# Canis lupus ETFA Electron transfer flavoprotein subunit alpha

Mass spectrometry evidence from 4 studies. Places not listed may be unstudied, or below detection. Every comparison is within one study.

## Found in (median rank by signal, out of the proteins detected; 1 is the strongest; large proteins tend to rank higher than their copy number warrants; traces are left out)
• MDCK cells (Canis lupus familiaris with Influenza A virus) | rank 360 of 1300 (1 study)
• SI-6 cells (Canis lupus familiaris with Influenza A virus) | rank 380 of 1300 (1 study)
• endothelial colony-forming cells | rank 880 of 7200 (1 study)

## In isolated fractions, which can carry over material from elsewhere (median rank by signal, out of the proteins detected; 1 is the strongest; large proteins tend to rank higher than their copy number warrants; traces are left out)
• jejunum, mucus | rank 260 of 3500 (1 study)
• duodenum, mucus | rank 260 of 3300 (1 study)
• ileum, mucus | rank 260 of 3100 (1 study)
• distal colon, mucus | rank 280 of 3600 (1 study)
• cecum, mucus | rank 260 of 2700 (1 study)
• proximal colon, mucus | rank 280 of 3200 (1 study)

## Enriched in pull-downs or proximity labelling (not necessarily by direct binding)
• anti-GFP pull-downs from MDCK-C7 cells expressing tagged human claudins or GFP; claudin 10b pull-down vs GFP alone: 5.5-fold (n=4)